== TBL2 Transducin (Beta)-like 2, Bos taurus [Q0P5H6] ==

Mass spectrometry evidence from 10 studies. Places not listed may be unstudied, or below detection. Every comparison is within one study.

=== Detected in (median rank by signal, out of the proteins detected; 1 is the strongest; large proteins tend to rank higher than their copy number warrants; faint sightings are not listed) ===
* embryo [no. 350 of 1700 (1 study)]
* 8-12 cell embryo [no. 580 of 1600 (1 study)]
* oocytes [no. 430 of 840 (1 study)]
* 4-6 cell embryo [no. 660 of 1600 (1 study)]
* anterior pituitary [no. 1100 of 3800 (1 study)]
* arcuate nucleus [no. 1500 of 4300 (1 study)]
* blastocyst [no. 1100 of 2000 (1 study)]
* cumulus cells [no. 1100 of 2100 (1 study)]
* myoblasts [no. 2200 of 4800 (1 study)]
* granulosa cells [no. 2100 of 4100 (1 study)]
* testis [no. 2200 of 4400 (1 study)]
* kidney [no. 2400 of 5200 (1 study)]